== Trypanosoma brucei cells after 5 days of TbPH1/TbKifX2A RNAi versus uninduced cells ==

The kinesin-like protein TbPH1 and the X2-family kinesin TbKifX2A form a complex on the microtubule quartet, a kinetoplastid-specific cytoskeletal structure that encircles the flagellar pocket. In this comparison, Trypanosoma brucei cells with an inducible RNAi construct against both were grown with doxycycline for 5 days and compared with uninduced cells of the same line.

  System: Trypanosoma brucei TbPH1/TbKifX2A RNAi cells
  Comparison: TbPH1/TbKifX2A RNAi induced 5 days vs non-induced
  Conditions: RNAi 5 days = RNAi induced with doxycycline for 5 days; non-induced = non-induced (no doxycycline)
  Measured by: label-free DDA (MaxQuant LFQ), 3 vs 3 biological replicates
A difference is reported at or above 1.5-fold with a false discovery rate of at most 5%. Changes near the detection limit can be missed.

Of 3716 proteins compared, 1 was higher and 3 lower in “RNAi 5 days” than in “non-induced”.

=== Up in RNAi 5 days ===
Tb927.11.11750 (membrane-bound acid phosphatase, putative) [Tb927.11.11750.1-p1]: 2.1×, 3/3 agree, q=9e-05.

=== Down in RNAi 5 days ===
Tb927.9.15470 (kinesin, putative) [Tb927.9.15470:mRNA-p1]: 14×, 3/3 agree, q=0.03; Tb927.9.9730 (Flagellar pocket protein FP45) [Tb927.9.9730:mRNA-p1]: 2.9×, 3/3 agree, q=0.0004; Tb927.6.2880 (kinesin, putative) [Tb927.6.2880:mRNA-p1]: 2×, 3/3 agree, q=0.03.

Few proteins pass the test: a putative kinesin consistent with an RNAi target falls sharply, and the flagellar pocket protein FP45 and a second putative kinesin fall more modestly. A putative membrane-bound acid phosphatase rises.